# Phosphosite changes after HBSS starvation in mouse embryonic fibroblasts expressing human ULK1 (rows 1–323 of 3235)

Ulk1/Ulk2 double-knockout mouse embryonic fibroblasts re-expressing human ULK1 were either kept in DMEM or starved for 1 h in HBSS. HBSS lacks amino acids and serum, which shuts down mTORC1 and releases ULK1 to start autophagy. Phosphopeptides were compared by SILAC.

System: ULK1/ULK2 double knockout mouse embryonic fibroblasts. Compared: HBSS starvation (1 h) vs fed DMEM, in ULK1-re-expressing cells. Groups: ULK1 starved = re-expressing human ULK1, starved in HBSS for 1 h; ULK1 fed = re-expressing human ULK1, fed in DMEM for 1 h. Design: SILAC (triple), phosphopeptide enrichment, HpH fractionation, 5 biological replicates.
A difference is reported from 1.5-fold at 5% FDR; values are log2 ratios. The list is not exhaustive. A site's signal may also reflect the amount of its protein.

Of 24756 phosphorylation sites compared, 1372 were higher and 1863 lower in “ULK1 starved” than in “ULK1 fed”.

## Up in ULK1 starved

| gene | site | accession | log2 fold change | same direction in | q |
| --- | --- | --- | --- | --- | --- |
| Ep400 | S1646 | Q8CHI8 | +3.5 | 3/3 | 0.02 |
| Clasp1 | S557 | Q80TV8 | +3.1 | 2/2 | 0.03 |
| Golgb1 | S3163 and/or S3167 | E9PVZ8 | +3.0 | 2/2 | 0.02 |
| Cwc22 | S831 | Q8C5N3 | +2.8 | 4/4 | 0.02 |
| Cracd | S571 | Q5PR69 | +2.6 | 2/2 | 0.05 |
| Shroom2 | S935 | A2ALU4 | +2.6 | 5/5 | 0.007 |
| 1110002E22Rik | S1338 | E0CYV9 | +2.5 | 3/3 | 0.03 |
| Map1b | S1420 | P14873 | +2.4 | 5/5 | 0.01 |
| Usp8 | S153 | Q80U87 | +2.3 | 5/5 | 0.003 |
| Vgll4 | S255 | Q80V24 | +2.3 | 2/2 | 0.02 |
| Scd2 | S202 | P13011 | +2.3 | 5/5 | 0.01 |
| Sptan1 | S1031 | P16546 | +2.3 | 5/5 | 0.003 |
| Dpysl3 | T514 | Q62188 | +2.3 | 4/4 | 0.008 |
| Slc7a11 | S21 | Q9WTR6 | +2.3 | 5/5 | 0.02 |
| Riox2 | S434 | Q8CD15 | +2.2 | 2/2 | 0.03 |
| Racgap1 | S611 | Q9WVM1 | +2.2 | 2/2 | 0.03 |
| Plec | S4627 | Q9QXS1 | +2.2 | 4/4 | 0.01 |
| Plec | S4620 | Q9QXS1 | +2.2 | 5/5 | 0.005 |
| Mga | S52 and/or S56 | A2AWL7 | +2.2 | 3/3 | 0.009 |
| Exoc6 | S4 | Q8R313 | +2.1 | 2/2 | 0.02 |
| Akt1s1 | S204 | Q9D1F4 | +2.1 | 5/5 | 0.009 |
| Rif1 | S1043 | Q6PR54 | +2.1 | 5/5 | 0.01 |
| Sptan1 | S1029 | P16546 | +2.1 | 5/5 | 0.004 |
| Mast3 | S1229 | Q3U214 | +2.1 | 2/2 | 0.02 |
| Lox | S102 | P28301 | +2.0 | 4/5 | 0.03 |
| Dpysl3 | T509 | Q62188 | +2.0 | 5/5 | 0.004 |
| Slc7a11 | S11 | Q9WTR6 | +2.0 | 4/4 | 0.05 |
| Slc1a4 | S4 | O35874 | +2.0 | 5/5 | 0.003 |
| Map1b | S1325 | P14873 | +2.0 | 4/4 | 0.04 |
| Lsg1 | S93 | Q3UM18 | +2.0 | 5/5 | 0.006 |
| Lox | S142 | P28301 | +2.0 | 4/4 | 0.02 |
| Map1b | S1391 | P14873 | +2.0 | 5/5 | 0.02 |
| Bap1 | S512 | Q99PU7 | +1.9 | 4/4 | 0.04 |
| Atrx | S896 | Q61687 | +1.9 | 2/2 | 0.04 |
| Bclaf1 | S261 | Q8K019 | +1.9 | 2/2 | 0.02 |
| Fam171a1 | S460 | A2ATK9 | +1.9 | 5/5 | 0.003 |
| Map1b | S989 | P14873 | +1.9 | 5/5 | 0.005 |
| Lsg1 | S554 | Q3UM18 | +1.9 | 4/4 | 0.006 |
| Prune2 | S1063 | Q52KR3 | +1.9 | 2/2 | 0.03 |
| Prune2 | S1072 | Q52KR3 | +1.9 | 5/5 | 0.003 |
| Foxp4 | S58 | Q9DBY0 | +1.9 | 3/3 | 0.02 |
| Per2 | S693 | O54943 | +1.8 | 3/3 | 0.04 |
| Plec | S4625 | Q9QXS1 | +1.8 | 5/5 | 0.003 |
| Lig3 | T930 | P97386 | +1.8 | 2/2 | 0.03 |
| Map1b | S1317 | P14873 | +1.8 | 5/5 | 0.003 |
| Zgpat | T416 | Q8VDM1 | +1.8 | 3/3 | 0.01 |
| Gtf2f1 | T437 | Q3THK3 | +1.8 | 5/5 | 0.007 |
| Prune2 | S2540 | Q52KR3 | +1.8 | 4/4 | 0.03 |
| Nqo1 | S63 | Q64669 | +1.8 | 3/3 | 0.03 |
| Rif1 | T1044 | Q6PR54 | +1.8 | 5/5 | 0.005 |
| Map1b | T1784 | P14873 | +1.8 | 5/5 | 0.005 |
| Akt1s1 | S203 | Q9D1F4 | +1.8 | 5/5 | 0.01 |
| Akap9 | S1668 | Q70FJ1 | +1.8 | 3/3 | 0.02 |
| Dpysl3 | S522 | Q62188 | +1.8 | 5/5 | 0.005 |
| Eppk1 | S1537 | Q8R0W0 | +1.7 | 3/3 | 0.02 |
| Srcap | S1855 | A0A087WQ44 | +1.7 | 5/5 | 0.005 |
| Micall1 | S494 | Q8BGT6 | +1.7 | 5/5 | 0.01 |
| Map1b | S1253 | P14873 | +1.7 | 2/2 | 0.05 |
| Ppp1r10 | S247 | Q80W00 | +1.7 | 3/3 | 0.03 |
| Ablim1 | S734 | Q8K4G5 | +1.7 | 4/4 | 0.005 |
| Prune2 | S2306 | Q52KR3 | +1.7 | 5/5 | 0.004 |
| Tcof1 | S1124 | O08784 | +1.7 | 3/3 | 0.04 |
| Map1b | S2030 | P14873 | +1.7 | 5/5 | 0.003 |
| Cog2 | S162 | Q921L5 | +1.7 | 2/2 | 0.03 |
| Zbtb43 | S222 | Q9DAI4 | +1.7 | 4/4 | 0.02 |
| Per2 | S624 | O54943 | +1.7 | 5/5 | 0.004 |
| Hid1 | S616 | Q8R1F6 | +1.7 | 3/3 | 0.02 |
| Sf3b1 | S190 | Q99NB9 | +1.7 | 2/2 | 0.03 |
| Atrx | S586 | Q61687 | +1.7 | 5/5 | 0.003 |
| Acaca | S49 | Q5SWU9 | +1.7 | 5/5 | 0.004 |
| Map1b | S608 | P14873 | +1.7 | 4/4 | 0.02 |
| Kansl3 | S511 | A2RSY1 | +1.7 | 4/4 | 0.02 |
| Trim46 | S79 | Q7TNM2 | +1.7 | 2/2 | 0.03 |
| Map1b | S2207 | P14873 | +1.7 | 5/5 | 0.004 |
| Znf638 | S629 | Q61464 | +1.7 | 3/3 | 0.03 |
| Map1b | T1945 | P14873 | +1.7 | 5/5 | 0.007 |
| Slc7a1 | S455 | Q09143 | +1.6 | 2/2 | 0.04 |
| Slc7a11 | S26 | Q9WTR6 | +1.6 | 5/5 | 0.04 |
| Casp8ap2 | T1528 | Q9WUF3 | +1.6 | 3/3 | 0.01 |
| Iws1 | T672 | Q8C1D8 | +1.6 | 5/5 | 0.005 |
| Per2 | S971 | O54943 | +1.6 | 5/5 | 0.006 |
| Gtf2f1 | S436 | Q3THK3 | +1.6 | 5/5 | 0.01 |
| Slc1a4 | S527 | O35874 | +1.6 | 4/4 | 0.02 |
| Prune2 | S2710 | Q52KR3 | +1.6 | 5/5 | 0.003 |
| Gtf2f1 | S433 | Q3THK3 | +1.6 | 5/5 | 0.01 |
| Tcof1 | S1077 | O08784 | +1.6 | 5/5 | 0.007 |
| Katnb1 | S363 | Q8BG40 | +1.6 | 4/4 | 0.009 |
| Bclaf1 | S258 | Q8K019 | +1.6 | 5/5 | 0.009 |
| Prune2 | S2638 | Q52KR3 | +1.6 | 5/5 | 0.003 |
| Eef1a1 | Y29 | P10126 | +1.6 | 2/2 | 0.03 |
| Per2 | S74 | O54943 | +1.6 | 4/4 | 0.008 |
| Micall1 | S481 | Q8BGT6 | +1.6 | 5/5 | 0.007 |
| Eif4g1 | S1211 | Q6NZJ6 | +1.6 | 5/5 | 0.009 |
| Rims2 | S1039 | Q9EQZ7 | +1.6 | 3/3 | 0.05 |
| Micall1 | T477 | Q8BGT6 | +1.6 | 5/5 | 0.01 |
| Numa1 | T1997 | E9Q7G0 | +1.6 | 4/4 | 0.02 |
| Gramd1b | T587 | Q80TI0 | +1.6 | 2/2 | 0.04 |
| Shmt2 | S266 | Q9CZN7 | +1.6 | 5/5 | 0.005 |
| Prune2 | S2745 | Q52KR3 | +1.6 | 3/3 | 0.03 |
| Ranbp3 | S279 | Q9CT10 | +1.6 | 3/3 | 0.05 |
| Add1 | S586 | Q9QYC0 | +1.5 | 4/4 | 0.005 |
| Micall1 | S480 | Q8BGT6 | +1.5 | 3/3 | 0.01 |
| Aldh18a1 | S420 | Q9Z110 | +1.5 | 5/5 | 0.003 |
| Gpr39 | T256 | Q5U431 | +1.5 | 2/2 | 0.04 |
| Map3k20 | S687 | Q9ESL4 | +1.5 | 5/5 | 0.005 |
| Map1b | S1775 | P14873 | +1.5 | 5/5 | 0.004 |
| Bclaf1 | S263 | Q8K019 | +1.5 | 5/5 | 0.02 |
| Shroom2 | S960 | A2ALU4 | +1.5 | 4/4 | 0.04 |
| Ophn1 | T736 | Q99J31 | +1.5 | 5/5 | 0.005 |
| Map1b | S609 | P14873 | +1.5 | 2/2 | 0.04 |
| Rims2 | S375 | Q9EQZ7 | +1.5 | 4/4 | 0.02 |
| Per2 | S697 | O54943 | +1.5 | 4/4 | 0.03 |
| Hira | S534 | Q61666 | +1.5 | 5/5 | 0.005 |
| Map1b | S541 | P14873 | +1.5 | 5/5 | 0.006 |
| Uimc1 | S423 | Q5U5Q9 | +1.5 | 4/4 | 0.01 |
| Tcof1 | T1066 | O08784 | +1.5 | 4/4 | 0.03 |
| Iqgap1 | S360 | Q9JKF1 | +1.5 | 2/2 | 0.04 |
| Cic | S1343 | Q924A2 | +1.5 | 4/4 | 0.04 |
| Chd4 | S1524 | Q6PDQ2 | +1.5 | 5/5 | 0.02 |
| Yap1 | S382 | P46938 | +1.5 | 4/4 | 0.05 |
| Mga | T1409 | A2AWL7 | +1.5 | 2/2 | 0.05 |
| Map4 | T658 | P27546 | +1.5 | 5/5 | 0.007 |
| Chd1 | S1544 | P40201 | +1.5 | 2/2 | 0.03 |
| Prune2 | S1876 | Q52KR3 | +1.5 | 5/5 | 0.007 |
| Prune2 | S1232 | Q52KR3 | +1.5 | 5/5 | 0.004 |
| Gprin3 | S531 | Q8BWS5 | +1.4 | 5/5 | 0.005 |
| Jup | S182 | Q02257 | +1.4 | 4/4 | 0.01 |
| Sh2d3c | S191 | Q9QZS8 | +1.4 | 4/4 | 0.01 |
| Tfe3 | S553 | Q64092 | +1.4 | 5/5 | 0.004 |
| Sh2d3c | S435 | Q9QZS8 | +1.4 | 4/4 | 0.03 |
| Specc1 | S935 | Q5SXY1 | +1.4 | 5/5 | 0.007 |
| Pkp2 | S232 | Q9CQ73 | +1.4 | 4/4 | 0.008 |
| Amot | S693 | Q8VHG2 | +1.4 | 5/5 | 0.01 |
| Map1b | S1911 | P14873 | +1.4 | 5/5 | 0.01 |
| Macf1 | S778 | Q69ZZ9 | +1.4 | 2/2 | 0.04 |
| Rbm12b2 | S390 | Q66JV4 | +1.4 | 5/5 | 0.009 |
| Apool | S219 | Q78IK4 | +1.4 | 4/4 | 0.03 |
| Map1b | T1629 | P14873 | +1.4 | 2/2 | 0.03 |
| Cars1 | S117 | Q9ER72 | +1.4 | 5/5 | 0.008 |
| Pcdhgc5 | S736 | Q91XW9 | +1.4 | 2/2 | 0.04 |
| Wnk1 | S2281 | P83741 | +1.4 | 4/4 | 0.006 |
| Map1b | T945 | P14873 | +1.4 | 2/2 | 0.04 |
| Map1b | S1518 | P14873 | +1.4 | 5/5 | 0.007 |
| Numa1 | T2037 | E9Q7G0 | +1.4 | 3/3 | 0.03 |
| Zcchc8 | T495 | Q9CYA6 | +1.4 | 4/4 | 0.01 |
| Map1b | S2205 | P14873 | +1.4 | 5/5 | 0.007 |
| Irf3 | S131 | P70671 | +1.4 | 5/5 | 0.01 |
| Prune2 | S594 | Q52KR3 | +1.4 | 5/5 | 0.01 |
| Map1b | S1395 | P14873 | +1.4 | 5/5 | 0.005 |
| Trmt1 | S513 | Q3TX08 | +1.4 | 2/2 | 0.04 |
| Irf3 | S130 | P70671 | +1.4 | 5/5 | 0.03 |
| Tcea1 | S135 | P10711 | +1.4 | 2/2 | 0.05 |
| Per1 | S704 | O35973 | +1.4 | 5/5 | 0.005 |
| Map1b | S1877 | P14873 | +1.4 | 5/5 | 0.004 |
| Nqo1 | S82 | Q64669 | +1.4 | 5/5 | 0.009 |
| Map1b | S828 | P14873 | +1.4 | 5/5 | 0.005 |
| Cic | S2311 | Q924A2 | +1.4 | 5/5 | 0.005 |
| Ptch1 | S1183 | Q61115 | +1.4 | 5/5 | 0.02 |
| Map1b | S1334 | P14873 | +1.4 | 5/5 | 0.006 |
| Slc1a5 | S518 | P51912 | +1.4 | 5/5 | 0.02 |
| Ncl | S403 | P09405 | +1.4 | 5/5 | 0.004 |

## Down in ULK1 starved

| symbol | residue | accession | log2 fold change | same direction in | q |
| --- | --- | --- | --- | --- | --- |
| Rps6kb1 | S427 | Q8BSK8 | -6.0 | 5/5 | 0.003 |
| Akt1s1 | T247 | Q9D1F4 | -5.5 | 5/5 | 0.003 |
| Aff4 | S831 | Q9ESC8 | -5.2 | 4/4 | 0.003 |
| Rps6 | S235 | P62754 | -4.5 | 5/5 | 0.007 |
| Cdh11 | T791 | P55288 | -4.4 | 2/2 | 0.02 |
| Stat5b | Y699 | P42232 | -4.2 | 2/2 | 0.02 |
| Wasf1 | S91 and/or T96 | Q8R5H6 | -4.0 | 4/4 | 0.03 |
| Hdgfl2 | S450 | Q3UMU9 | -3.9 | 5/5 | 0.003 |
| Myc | S77 | P01108 | -3.9 | 5/5 | 0.003 |
| Mycn | S62 | P03966 | -3.7 | 4/4 | 0.003 |
| Pdlim4 | S229 | P70271 | -3.7 | 2/2 | 0.03 |
| Snx16 | S51 | Q8C080 | -3.7 | 4/4 | 0.006 |
| Akt1s1 | S184 | Q9D1F4 | -3.6 | 5/5 | 0.009 |
| Numa1 | S1974 | E9Q7G0 | -3.6 | 5/5 | 0.007 |
| Usp36 | S841 | B1AQJ2 | -3.6 | 3/3 | 0.006 |
| Bcl7c | S126 | O08664 | -3.5 | 5/5 | 0.003 |
| Eif4ebp2 | S65 | P70445 | -3.4 | 5/5 | 0.003 |
| Rps6 | S247 | P62754 | -3.4 | 5/5 | 0.004 |
| Irs2 | S362 | P81122 | -3.2 | 5/5 | 0.005 |
| Eif4ebp2 | T46 | P70445 | -3.2 | 4/4 | 0.005 |
| Rps6 | S244 | P62754 | -3.2 | 5/5 | 0.003 |
| Col4a2 | S890 | P08122 | -3.2 | 4/4 | 0.02 |
| Rps6 | S236 | P62754 | -3.2 | 4/5 | 0.04 |
| Tbc1d4 | S577 | Q8BYJ6 | -3.2 | 2/2 | 0.03 |
| Pawr | T260 | Q925B0 | -3.2 | 3/3 | 0.008 |
| Afdn | S1795 | Q9QZQ1 | -3.1 | 5/5 | 0.003 |
| Sgk1 | S401 | Q9WVC6 | -3.1 | 4/4 | 0.01 |
| Szt2 | S3230 | A2A9C3 | -3.1 | 5/5 | 0.005 |
| Srgap3 | S858 | Q812A2 | -3.1 | 4/4 | 0.005 |
| Tbc1d4 | S576 | Q8BYJ6 | -3.1 | 3/3 | 0.01 |
| Ahctf1 | S2202 | Q8CJF7 | -3.1 | 5/5 | 0.004 |
| Grb10 | S503 | Q60760 | -3.1 | 5/5 | 0.003 |
| Znf609 | S467 | Q8BZ47 | -3.1 | 5/5 | 0.003 |
| Atxn1l | S282 | P0C7T6 | -3.1 | 3/3 | 0.01 |
| Lysmd2 | S33 | Q9D7V2 | -3.0 | 5/5 | 0.003 |
| Eif4ebp2 | T70 | P70445 | -3.0 | 5/5 | 0.004 |
| Bmp2k | S715 | Q91Z96 | -2.9 | 2/2 | 0.04 |
| Mapk1 | Y185 | P63085 | -2.8 | 5/5 | 0.003 |
| Usp36 | S899 | B1AQJ2 | -2.8 | 5/5 | 0.005 |
| Ap1ar | T225 | E9PYF7 | -2.8 | 4/4 | 0.004 |
| Eif4ebp2 | T37 | P70445 | -2.8 | 4/4 | 0.007 |
| Irs2 | T347 | P81122 | -2.8 | 2/2 | 0.03 |
| Ndrg1 | T366 | Q62433 | -2.8 | 2/2 | 0.02 |
| Wdhd1 | S1077 | P59328 | -2.8 | 5/5 | 0.005 |
| Egfr | T695 | Q01279 | -2.8 | 5/5 | 0.003 |
| Acad9 | T482 | Q8JZN5 | -2.8 | 5/5 | 0.02 |
| Rps6 | T241 | P62754 | -2.8 | 5/5 | 0.01 |
| Tmem238 | S130 | A9JSM3 | -2.8 | 3/3 | 0.02 |
| Ndrg1 | T328 | Q62433 | -2.8 | 5/5 | 0.008 |
| Fkbp15 | S344 | Q6P9Q6 | -2.8 | 5/5 | 0.003 |
| Rps6 | S246 | P62754 | -2.8 | 5/5 | 0.01 |
| Iws1 | S667 | Q8C1D8 | -2.7 | 5/5 | 0.004 |
| Mettl1 | S21 | Q9Z120 | -2.7 | 5/5 | 0.004 |
| Dennd2a | S497 | Q8C4S8 | -2.7 | 4/4 | 0.008 |
| Zbtb21 | S439 | E9Q444 | -2.6 | 5/5 | 0.003 |
| Pip4p1 | S169 | Q3TWL2 | -2.6 | 4/5 | 0.05 |
| Myc | S308 | P01108 | -2.6 | 5/5 | 0.006 |
| Mme | S6 | Q61391 | -2.6 | 5/5 | 0.004 |
| Slc4a4 | S86 | O88343 | -2.6 | 3/3 | 0.02 |
| Mapk3 | Y205 | Q63844 | -2.6 | 5/5 | 0.003 |
| Bod1l | S632 | E9Q6J5 | -2.6 | 5/5 | 0.003 |
| Kat6a | S447 | Q8BZ21 | -2.6 | 3/3 | 0.02 |
| Larp1 | S743 | Q6ZQ58 | -2.6 | 5/5 | 0.005 |
| Ank3 | S1462 | G5E8K5 | -2.6 | 2/2 | 0.02 |
| Cebpd | S191 | Q00322 | -2.5 | 4/4 | 0.005 |
| Sfswap | S887 | Q3USH5 | -2.5 | 5/5 | 0.004 |
| Flnc | S2234 | Q8VHX6 | -2.5 | 5/5 | 0.003 |
| Lasp1 | T63 | Q61792 | -2.5 | 2/2 | 0.04 |
| Setd1a | S1176 | E9PYH6 | -2.5 | 4/4 | 0.02 |
| Obi1 | S522 | Q8K2Y0 | -2.5 | 5/5 | 0.01 |
| Phf13 | S123 | Q8K2W6 | -2.5 | 4/4 | 0.009 |
| Sh3pxd2a | S721 | O89032 | -2.4 | 4/4 | 0.004 |
| Sub1 | S17 | P11031 | -2.4 | 2/2 | 0.03 |
| Eif4ebp1 | S64 | Q60876 | -2.4 | 5/5 | 0.003 |
| Zc3hc1 | S406 | Q80YV2 | -2.4 | 5/5 | 0.003 |
| Rrn3 | S42 | B2RS91 | -2.4 | 4/4 | 0.005 |
| P2ry2 | S329 | P35383 | -2.4 | 4/4 | 0.005 |
| Mlf1 | S8 | Q9QWV4 | -2.4 | 5/5 | 0.01 |
| Irs1 | S522 | P35569 | -2.4 | 5/5 | 0.005 |
| Gosr1 | S52 | O88630 | -2.4 | 5/5 | 0.004 |
| Mtor | T2474 | Q9JLN9 | -2.4 | 3/3 | 0.03 |
| Tbc1d4 | S758 | Q8BYJ6 | -2.4 | 4/4 | 0.01 |
| Ctdp1 | S830 | Q7TSG2 | -2.4 | 5/5 | 0.005 |
| Irs2 | S616 | P81122 | -2.4 | 4/4 | 0.005 |
| Adam12 | S835 | Q61824 | -2.4 | 3/3 | 0.03 |
| Maf1 | S75 | Q9D0U6 | -2.4 | 3/3 | 0.01 |
| Slc9a1 | S707 | Q61165 | -2.4 | 5/5 | 0.003 |
| Stk11ip | S405 | Q3TAA7 | -2.4 | 4/4 | 0.008 |
| Spp1 | S231 | P10923 | -2.4 | 5/5 | 0.005 |
| Ndrg1 | S326 | Q62433 | -2.4 | 3/3 | 0.04 |
| Stat3 | Y705 | P42227 | -2.3 | 3/3 | 0.01 |
| Phf11 | S169 | A6H5X4 | -2.3 | 4/4 | 0.008 |
| Stk11ip | S444 | Q3TAA7 | -2.3 | 3/3 | 0.01 |
| E2f7 | S96 | Q6S7F2 | -2.3 | 5/5 | 0.004 |
| Clock | S845 | O08785 | -2.3 | 3/3 | 0.01 |
| Ei24 | S47 | Q61070 | -2.3 | 4/4 | 0.02 |
| Znf704 | S447 | Q9ERQ3 | -2.3 | 2/2 | 0.03 |
| E2f7 | T61 | Q6S7F2 | -2.3 | 5/5 | 0.004 |
| Patl1 | S184 | Q3TC46 | -2.3 | 5/5 | 0.01 |
| Irs2 | S615 | P81122 | -2.3 | 2/2 | 0.03 |
| Sfswap | S885 | Q3USH5 | -2.3 | 2/2 | 0.03 |
| Ctdspl2 | S28 | Q8BG15 | -2.3 | 5/5 | 0.01 |
| Tsc2 | S939 | Q61037 | -2.3 | 5/5 | 0.003 |
| Zfp36l1 | S92 | P23950 | -2.3 | 2/2 | 0.03 |
| Hopx | S61 | Q8R1H0 | -2.3 | 2/2 | 0.04 |
| Fbxo38 | S624 | Q8BMI0 | -2.2 | 2/2 | 0.03 |
| Stx7 | S129 | O70439 | -2.2 | 5/5 | 0.003 |
| Mndal | T232 | D0QMC3 | -2.2 | 2/2 | 0.04 |
| Crk | S125 | Q64010 | -2.2 | 5/5 | 0.007 |
| Eepd1 | S110 | Q3TGW2 | -2.2 | 3/3 | 0.01 |
| Ahnak | T4950 | E9Q616 | -2.2 | 5/5 | 0.004 |
| Ppp1r1a | S67 | Q9ERT9 | -2.2 | 2/2 | 0.03 |
| Cebpd | S10 | Q00322 | -2.2 | 4/4 | 0.005 |
| Rai14 | S293 | Q9EP71 | -2.2 | 2/2 | 0.03 |
| Jun | S63 | P05627 | -2.2 | 5/5 | 0.007 |
| Cep170 | T752 | Q6A065 | -2.2 | 2/2 | 0.03 |
| Irs2 | T524 | P81122 | -2.2 | 5/5 | 0.01 |
| Thoc5 | T328 | Q8BKT7 | -2.2 | 2/2 | 0.03 |
| Erbb2 | T702 | P70424 | -2.2 | 4/4 | 0.01 |
| Bclaf3 | S307 | A2AG58 | -2.2 | 3/3 | 0.02 |
| Ahnak | T4342 | E9Q616 | -2.2 | 5/5 | 0.004 |
| Rps21 | S65 | Q9CQR2 | -2.2 | 5/5 | 0.006 |
| Jun | T91 | P05627 | -2.1 | 3/3 | 0.03 |
| Myc | S179 | P01108 | -2.1 | 4/4 | 0.006 |
| Slbp | T62 | P97440 | -2.1 | 2/2 | 0.03 |
| Apbb2 | S123 | Q9DBR4 | -2.1 | 5/5 | 0.003 |
| Znf106 | S878 | O88466 | -2.1 | 5/5 | 0.005 |
| Prrc2c | S904 | Q3TLH4 | -2.1 | 5/5 | 0.009 |
| Tmem200a | S397 | Q8C817 | -2.1 | 4/4 | 0.009 |
| Etv3 | S245 | Q8R4Z4 | -2.1 | 5/5 | 0.009 |
| Irs2 | S675 | P81122 | -2.1 | 5/5 | 0.007 |
| Spp1 | S209 | P10923 | -2.1 | 4/4 | 0.01 |
| Pi4k2a | S462 | Q2TBE6 | -2.1 | 5/5 | 0.003 |
| Ccnf | S577 | P51944 | -2.1 | 2/2 | 0.05 |
| Atxn1 | S62 | P54254 | -2.1 | 4/4 | 0.007 |
| Cyp51a1 | S433 | Q8K0C4 | -2.1 | 2/2 | 0.03 |
| Mme | S4 | Q61391 | -2.1 | 5/5 | 0.003 |
| Jpt2 | T134 | Q6PGH2 | -2.1 | 3/3 | 0.01 |
| Senp2 | S332 | Q91ZX6 | -2.1 | 5/5 | 0.004 |
| Ranbp3 | T56 | Q9CT10 | -2.1 | 2/2 | 0.03 |
| Tonsl | S873 | Q6NZL6 | -2.1 | 4/4 | 0.01 |
| Fxr2 | T525 | Q9WVR4 | -2.1 | 2/2 | 0.04 |
| Ttyh2 | S510 | Q3TH73 | -2.1 | 3/3 | 0.03 |
| Ssh1 | S585 | Q76I79 | -2.1 | 5/5 | 0.005 |
| Ier3 | S18 | P46694 | -2.0 | 4/4 | 0.01 |
| Zc3hav1 | S344 | Q3UPF5 | -2.0 | 4/4 | 0.02 |
| Sh3bp5 | S421 | Q9Z131 | -2.0 | 4/4 | 0.01 |
| Smarca1 | S120 and/or S123 | Q6PGB8 | -2.0 | 2/2 | 0.03 |
| Csdc2 | S48 | Q91YQ3 | -2.0 | 5/5 | 0.004 |
| Cic | S1080 | Q924A2 | -2.0 | 5/5 | 0.004 |
| Akap1 | S103 | O08715 | -2.0 | 5/5 | 0.004 |
| Arhgap32 | S732 | Q811P8 | -2.0 | 2/2 | 0.04 |
| Cbx5 | S95 | Q61686 | -2.0 | 2/2 | 0.03 |
| Brca1 | S504 | P48754 | -2.0 | 4/4 | 0.008 |
| Sytl2 | S263 | Q99N50 | -2.0 | 2/2 | 0.04 |
| Phip | S674 | Q8VDD9 | -2.0 | 5/5 | 0.003 |
| Myo5a | S1650 | Q99104 | -2.0 | 4/4 | 0.007 |
| Zc3hav1 | S350 | Q3UPF5 | -2.0 | 5/5 | 0.003 |
| Dync1i1 | S162 | O88485 | -2.0 | 5/5 | 0.008 |
| Mustn1 | T6 | Q99JI1 | -2.0 | 2/2 | 0.03 |
| Plk2 | S403 | P53351 | -2.0 | 3/3 | 0.02 |
| Myc | T73 | P01108 | -2.0 | 5/5 | 0.02 |

The largest decreases include classic mTORC1 pathway sites: S6 kinase 1 S427, PRAS40 (Akt1s1) T247 and S184, several ribosomal protein S6 sites and 4E-BP2 S65 and T46. These match the loss of nutrient and growth-factor signalling. Sites on Myc S77 and N-myc S62 also fall.